== Plat Tissue-type plasminogen activator in Rattus norvegicus ==

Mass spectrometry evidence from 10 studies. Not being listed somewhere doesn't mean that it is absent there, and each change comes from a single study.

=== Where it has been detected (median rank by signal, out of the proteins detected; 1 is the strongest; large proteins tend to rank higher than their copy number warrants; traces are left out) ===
  PC12 cells	#370 of 3600 (1 study)
  cultured neuronal cells	#2200 of 6300 (1 study)
  cardiac fibroblasts	#1700 of 2800 (1 study)
  neurointermediate lobe of pituitary	#3500 of 7800 (1 study)
  glomerulus	#3200 of 6200 (1 study)
  spinal cord	#3500 of 5500 (2 studies, 2700 to 4300)
  heart	#4300 of 6700 (1 study)
  INS-1E cells	#6100 of 10000 (1 study)

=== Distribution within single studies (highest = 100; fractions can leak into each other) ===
  fractions of INS-1E cells: nucleus 100, membranes 41, whole 25

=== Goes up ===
  palmitate 0.4 mM (24 h) vs untreated, in rat INS-1E insulinoma cells: 2.3x (n=2)

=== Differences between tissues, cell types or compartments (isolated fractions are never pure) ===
  cardiac fibroblasts vs cardiomyocytes, in Rattus norvegicus: 2.7x higher (n=3)
  nucleus vs total lysate, in Rattus norvegicus INS-1E cells: 3.8x higher (n=3)
  tubules vs glomeruli, after ex vivo perifusion, in Rattus norvegicus: 9.6x lower (n=3)